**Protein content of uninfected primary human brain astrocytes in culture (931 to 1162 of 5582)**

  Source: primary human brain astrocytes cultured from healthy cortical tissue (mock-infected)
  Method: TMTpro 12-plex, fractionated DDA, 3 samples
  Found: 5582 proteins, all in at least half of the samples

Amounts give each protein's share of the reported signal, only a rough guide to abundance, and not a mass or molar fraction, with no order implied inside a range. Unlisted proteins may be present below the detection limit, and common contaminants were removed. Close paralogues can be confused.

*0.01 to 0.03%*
gene	description
ABCE1	ATP-binding cassette sub-family E member 1
ACAA1	3-ketoacyl-CoA thiolase, peroxisomal
ACAD9	Complex I assembly factor ACAD9, mitochondrial
ACOT1	Acyl-coenzyme A thioesterase 1
ACOX3	Peroxisomal acyl-coenzyme A oxidase 3
ACSF2	Medium-chain acyl-CoA ligase ACSF2, mitochondrial
ACSL1	Long-chain-fatty-acid--CoA ligase 1
AGK	Acylglycerol kinase, mitochondrial
AIMP2	Aminoacyl tRNA synthase complex-interacting multifunctional protein 2
AKR1B1	Aldo-keto reductase family 1 member B1
ANO6	Anoctamin-6
ANXA3	Annexin A3
AP1G1	AP-1 complex subunit gamma-1
APOL2	Apolipoprotein L2
ARF4	ADP-ribosylation factor 4
ARHGAP1	Rho GTPase-activating protein 1
ARPC4	Actin-related protein 2/3 complex subunit 4
ARSA	Arylsulfatase A
ATAD3A	ATPase family AAA domain-containing protein 3A
ATP13A1	Endoplasmic reticulum transmembrane helix translocase
ATP5MG	ATP synthase F(0) complex subunit g, mitochondrial
ATP6V1C1	V-type proton ATPase subunit C 1
BCAP29	B-cell receptor-associated protein 29
BTF3	Transcription factor BTF3
CCAR1	Cell division cycle and apoptosis regulator protein 1
CDC5L	Cell division cycle 5-like protein
CKB	Creatine kinase B-type
CLINT1	Clathrin interactor 1
CNOT1	CCR4-NOT transcription complex subunit 1
CNPY2	Protein canopy homolog 2
COL14A1	Collagen alpha-1(XIV) chain
COL4A2	Collagen alpha-2(IV) chain
COL5A1	Collagen alpha-1(V) chain
CORO1B	Coronin-1B
CORO2B	Coronin-2B
COX5B	Cytochrome c oxidase subunit 5B, mitochondrial
COX6C	Cytochrome c oxidase subunit 6C
CSE1L	Exportin-2
CSNK2A1	Casein kinase II subunit alpha
CYP51A1	Lanosterol 14-alpha demethylase
DAPK3	Death-associated protein kinase 3
DBNL	Drebrin-like protein
DBT	Lipoamide acyltransferase component of branched-chain alpha-keto acid dehydrogenase complex, mitochondrial
DDX23	Probable ATP-dependent RNA helicase DDX23
DDX3X	ATP-dependent RNA helicase DDX3X
DGKA	Diacylglycerol kinase alpha
DHRS4	Dehydrogenase/reductase SDR family member 4
DHRS7	Dehydrogenase/reductase SDR family member 7
DHX30	ATP-dependent RNA helicase DHX30
DNAJB11	DnaJ homolog subfamily B member 11
DNAJC10	DnaJ homolog subfamily C member 10
DNAJC11	DnaJ homolog subfamily C member 11
DNM2	Dynamin-2
DPM1	Dolichol-phosphate mannosyltransferase subunit 1
DPP3	Dipeptidyl peptidase 3
DSP	Desmoplakin
EIF2AK2	Interferon-induced, double-stranded RNA-activated protein kinase
EPDR1	Mammalian ependymin-related protein 1
EPHB2	Ephrin type-B receptor 2
ERAP2	Endoplasmic reticulum aminopeptidase 2
ERLIN1	Erlin-1
ETHE1	Persulfide dioxygenase ETHE1, mitochondrial
FBLIM1	Filamin-binding LIM protein 1
FDXR	NADPH:adrenodoxin oxidoreductase, mitochondrial
FECH	Ferrochelatase, mitochondrial
FKBP5	Peptidyl-prolyl cis-trans isomerase FKBP5
FKBP7	Peptidyl-prolyl cis-trans isomerase FKBP7
FKBP8	Peptidyl-prolyl cis-trans isomerase FKBP8
FLII	Protein flightless-1 homolog
FUBP3	Far upstream element-binding protein 3
FUCA2	Plasma alpha-L-fucosidase
G3BP1	Ras GTPase-activating protein-binding protein 1
G3BP2	Ras GTPase-activating protein-binding protein 2
GALNT7	N-acetylgalactosaminyltransferase 7
GART	Trifunctional purine biosynthetic protein adenosine-3
GFM1	Elongation factor G, mitochondrial
GLIPR2	Golgi-associated plant pathogenesis-related protein 1
GM2A	Ganglioside GM2 activator
GORASP2	Golgi reassembly-stacking protein 2
GPX8	Probable glutathione peroxidase 8
HACD3	Very-long-chain (3R)-3-hydroxyacyl-CoA dehydratase 3
HARS1	Histidine--tRNA ligase, cytoplasmic
HCFC1	Host cell factor 1
HLA-B	HLA class I histocompatibility antigen, B alpha chain
HLA-C	HLA class I histocompatibility antigen, C alpha chain
HMGN1	Non-histone chromosomal protein HMG-14
HMOX2	Heme oxygenase 2
HNRNPH1	Heterogeneous nuclear ribonucleoprotein H
HNRNPH2	Heterogeneous nuclear ribonucleoprotein H2
HPCAL1	Hippocalcin-like protein 1
HSDL2	Hydroxysteroid dehydrogenase-like protein 2
IDH1	Isocitrate dehydrogenase [NADP] cytoplasmic
IGF2BP2	Insulin-like growth factor 2 mRNA-binding protein 2
IMPDH2	Inosine-5'-monophosphate dehydrogenase 2
INF2	Inverted formin-2
ISG15	Ubiquitin-like protein ISG15
KLC1	Kinesin light chain 1
LAMP2	Lysosome-associated membrane glycoprotein 2
LEMD2	LEM domain-containing protein 2
LPCAT2	Lysophosphatidylcholine acyltransferase 2
LPP	Lipoma-preferred partner
LRRC17	Leucine-rich repeat-containing protein 17
MAGED2	Melanoma-associated antigen D2
MAGT1	Dolichyl-diphosphooligosaccharide--protein glycosyltransferase subunit MAGT1
MBOAT7	Membrane-bound acylglycerophosphatidylinositol O-acyltransferase MBOAT7
MESD	LRP chaperone MESD
MPST	3-mercaptopyruvate sulfurtransferase
MYL12B	Myosin regulatory light chain 12B
MYL9	Myosin regulatory light polypeptide 9
NAGLU	Alpha-N-acetylglucosaminidase
NAMPT	Nicotinamide phosphoribosyltransferase
NANS	N-acetylneuraminate-9-phosphate synthase
NASP	Nuclear autoantigenic sperm protein
NDUFA12	NADH dehydrogenase [ubiquinone] 1 alpha subcomplex subunit 12
NDUFA7	NADH dehydrogenase [ubiquinone] 1 alpha subcomplex subunit 7
NDUFS3	NADH dehydrogenase [ubiquinone] iron-sulfur protein 3, mitochondrial
NIPSNAP3A	Protein NipSnap homolog 3A
NPC1	NPC intracellular cholesterol transporter 1
NRP1	Neuropilin-1
NSDHL	Sterol-4-alpha-carboxylate 3-dehydrogenase, decarboxylating
NT5DC2	5'-nucleotidase domain-containing protein 2
NUDC	Nuclear migration protein nudC
NUP205	Nuclear pore complex protein Nup205
NUP214	Nuclear pore complex protein Nup214
OCIAD1	OCIA domain-containing protein 1
P3H3	Prolyl 3-hydroxylase 3
PABPC1	Polyadenylate-binding protein 1
PAFAH1B2	Platelet-activating factor acetylhydrolase IB subunit alpha2
PARP4	Protein mono-ADP-ribosyltransferase PARP4
PAWR	PRKC apoptosis WT1 regulator protein
PCBP1	Poly(rC)-binding protein 1
PDCD11	Protein RRP5 homolog
PHPT1	14 kDa phosphohistidine phosphatase
PI4K2A	Phosphatidylinositol 4-kinase type 2-alpha
PLCB3	1-phosphatidylinositol 4,5-bisphosphate phosphodiesterase beta-3
PNPLA6	Patatin-like phospholipase domain-containing protein 6
POFUT1	GDP-fucose protein O-fucosyltransferase 1
POLR2A	DNA-directed RNA polymerase II subunit RPB1
PPA2	Inorganic pyrophosphatase 2, mitochondrial
PPME1	Protein phosphatase methylesterase 1
PPT1	Palmitoyl-protein thioesterase 1
PRKAR2A	cAMP-dependent protein kinase type II-alpha regulatory subunit
PRPF4	U4/U6 small nuclear ribonucleoprotein Prp4
PRXL2A	Peroxiredoxin-like 2A
PSAP	Prosaposin
PSIP1	PC4 and SFRS1-interacting protein
PSMA5	Proteasome subunit alpha type-5
PSMB2	Proteasome subunit beta type-2
PSMB5	Proteasome subunit beta type-5
PSMD14	26S proteasome non-ATPase regulatory subunit 14
PSMD4	26S proteasome non-ATPase regulatory subunit 4
PSMD7	26S proteasome non-ATPase regulatory subunit 7
PSMD8	26S proteasome non-ATPase regulatory subunit 8
PYCR2	Pyrroline-5-carboxylate reductase 2
QSOX2	Sulfhydryl oxidase 2
RAB13	Ras-related protein Rab-13
RAB1B	Ras-related protein Rab-1B
RAB2A	Ras-related protein Rab-2A
RAB32	Ras-related protein Rab-32
RAB6A	Ras-related protein Rab-6A
RAD23B	UV excision repair protein RAD23 homolog B
RAE1	mRNA export factor RAE1
RANGAP1	Ran GTPase-activating protein 1
RBM39	RNA-binding protein 39
RBM4	RNA-binding protein 4
RIGI	Antiviral innate immune response receptor RIG-I
RPA1	Replication protein A 70 kDa DNA-binding subunit
RPS15	Small ribosomal subunit protein uS19
RPS20	Small ribosomal subunit protein uS10
RPS27L	Ribosomal protein eS27-like
RPS28	Small ribosomal subunit protein eS28
RUVBL1	RuvB-like 1
S100A11	Protein S100-A11
SAFB	Scaffold attachment factor B1
SAMM50	Sorting and assembly machinery component 50 homolog
SAR1A	Small COPII coat GTPase SAR1A
SARS2	Serine--tRNA ligase, mitochondrial
SCPEP1	Retinoid-inducible serine carboxypeptidase
SCRIB	Protein scribble homolog
SEC23IP	SEC23-interacting protein
SEC61A1	Protein transport protein Sec61 subunit alpha isoform 1
SEL1L	Protein sel-1 homolog 1
SEPTIN11	Septin-11
SF3A3	Splicing factor 3A subunit 3
SH3BGRL	Adapter SH3BGRL
SH3BGRL3	SH3 domain-binding glutamic acid-rich-like protein 3
SH3GL1	Endophilin-A2
SLC12A4	Solute carrier family 12 member 4
SLC25A1	Tricarboxylate transport protein, mitochondrial
SLC25A11	Mitochondrial 2-oxoglutarate/malate carrier protein
SLC7A5	Large neutral amino acids transporter small subunit 1
SMARCA5	SWI/SNF-related matrix-associated actin-dependent regulator of chromatin subfamily A member 5
SMARCC2	SWI/SNF complex subunit SMARCC2
SMC3	Structural maintenance of chromosomes protein 3
SMU1	WD40 repeat-containing protein SMU1
SNRPD2	Small nuclear ribonucleoprotein Sm D2
SNTB2	Beta-2-syntrophin
SNU13	NHP2-like protein 1
SNW1	SNW domain-containing protein 1
SORBS2	Sorbin and SH3 domain-containing protein 2
SRP68	Signal recognition particle subunit SRP68
SRSF6	Serine/arginine-rich splicing factor 6
SSBP1	Single-stranded DNA-binding protein, mitochondrial
SSRP1	FACT complex subunit SSRP1
STX12	Syntaxin-12
SUMO1	Small ubiquitin-related modifier 1
SUN1	SUN domain-containing protein 1
TAP1	Antigen peptide transporter 1
TARDBP	TAR DNA-binding protein 43
TGFB1I1	Transforming growth factor beta-1-induced transcript 1 protein
TLN2	Talin-2
TM9SF4	Transmembrane 9 superfamily member 4
TMEM14C	Transmembrane protein 14C
TMEM214	Transmembrane protein 214
TMTC3	Protein O-mannosyl-transferase TMTC3
TRIM25	E3 ubiquitin/ISG15 ligase TRIM25
TSFM	Elongation factor Ts, mitochondrial
TST	Thiosulfate sulfurtransferase
TUBB	Tubulin beta chain
TUBB3	Tubulin beta-3 chain
TWF1	Twinfilin-1
UBA2	SUMO-activating enzyme subunit 2
UBE2N	Ubiquitin-conjugating enzyme E2 N
UBR4	E3 ubiquitin-protein ligase UBR4
UBTF	Nucleolar transcription factor 1
USP7	Ubiquitin carboxyl-terminal hydrolase 7
USP9X	Ubiquitin carboxyl-terminal hydrolase 9X
VLDLR	Very low-density lipoprotein receptor
XRN2	5'-3' exoribonuclease 2
YLPM1	YLP motif-containing protein 1
YWHAH	14-3-3 protein eta
ZC3HAV1	Zinc finger CCCH-type antiviral protein 1